== Pseudomonas putida fliD – Flagellar hook-associated protein 2 ==

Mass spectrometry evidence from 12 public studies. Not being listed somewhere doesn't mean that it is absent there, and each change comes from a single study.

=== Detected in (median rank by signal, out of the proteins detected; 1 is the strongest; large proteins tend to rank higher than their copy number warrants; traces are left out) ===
cultured cells  no. 670 of 2000 (12 studies, middle half 530 to 1100)

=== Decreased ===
fleQ deletion vs parent strain, in engineered Pseudomonas putida KT2440 strain 2162 cells: quantified only in parent 2162 (n=4)
gacA deletion vs parent strain, in engineered Pseudomonas putida KT2440 strain 2162 cells: 11-fold (n=4)
evolved strain LSM1 vs parental strain JE3692, both in glucose minimal medium, in cells of engineered Pseudomonas putida KT2440 strains: 2.9-fold (n=4)
evolved strain LSM1 vs parental strain JE3692, both in high sugar mixture medium, in cells of engineered Pseudomonas putida KT2440 strains: 1.8-fold (n=4)
1 g/L isoprenol vs no isoprenol, in Pseudomonas putida KT2440 carrying an empty vector: 4.9-fold (n=4)
48 h vs 8 h in tubes, in Pseudomonas putida KT2440 engineered strain 2595: 3.1-fold (n=3)
CRISPRi PP_0368+PP_0528+PP_0812 vs control strain, in Pseudomonas putida KT2440 CRISPRi strains engineered for isoprenol production: 2.5-fold (n=3)
CRISPRi PP_0368+PP_0751+PP_0812+PP_0815 vs control strain, in Pseudomonas putida KT2440 CRISPRi strains engineered for isoprenol production: 1.8-fold (n=3)
CRISPRi PP_0368+PP_0751+PP_0812 vs control strain, in Pseudomonas putida KT2440 CRISPRi strains engineered for isoprenol production: 1.9-fold (n=3)
CRISPRi PP_0812+PP_0815+PP_2136 vs control strain, in Pseudomonas putida KT2440 CRISPRi strains engineered for isoprenol production: 12-fold (n=3); this study has 2 more such comparisons

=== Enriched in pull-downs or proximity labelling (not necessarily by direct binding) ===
PQQ6 probe vs native PQQ, in Pseudomonas putida KT2440 cells labeled in situ and enriched on streptavidin: 8.3-fold (n=4)
PQQ8 probe vs native PQQ, in Pseudomonas putida KT2440 cells labeled in situ and enriched on streptavidin: 2.4-fold (n=4)
PQQ2 probe vs native PQQ, in Pseudomonas putida KT2440 cells labeled in situ and enriched on streptavidin: 47-fold (n=4)
PQQ4 probe vs native PQQ, in Pseudomonas putida KT2440 cells labeled in situ and enriched on streptavidin: 27-fold (n=4)